PE 20:4_24:1

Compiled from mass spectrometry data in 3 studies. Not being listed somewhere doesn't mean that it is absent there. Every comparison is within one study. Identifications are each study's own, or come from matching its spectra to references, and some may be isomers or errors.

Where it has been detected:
- Abram cells (Canis lupus familiaris); 1 study
- Bliley cells (Canis lupus familiaris); 1 study
- C2 cells (Canis lupus familiaris); 1 study
- CML10C2 cells (Canis lupus familiaris); 1 study
- CML6M cells (Canis lupus familiaris); 1 study
- CMT12 cells (Canis lupus familiaris); 1 study
- CMT27 cells (Canis lupus familiaris); 1 study
- D17 cells (Canis lupus familiaris); 1 study
- DH82 cells (Canis lupus familiaris); 1 study
- Den-HSA cells (Canis lupus familiaris); 1 study
- Gracie cells (Canis lupus familiaris); 1 study
- HMPOS cells (Canis lupus familiaris); 1 study
- Moresco cells (Canis lupus familiaris); 1 study
- OS24 cells (Canis lupus familiaris); 1 study
- OSA8 cells (Canis lupus familiaris); 1 study
- PARKS cells (Canis lupus familiaris); 1 study
- SB cells (Canis lupus familiaris); 1 study
- STSA-1 cells (Canis lupus familiaris); 1 study
- Tyler1 cells (Canis lupus familiaris); 1 study
- Tyler2 cells (Canis lupus familiaris); 1 study
- Yamane cells (Canis lupus familiaris); 1 study
- Hep3B cells (Homo sapiens); 1 study
- liver (Mus musculus); 1 study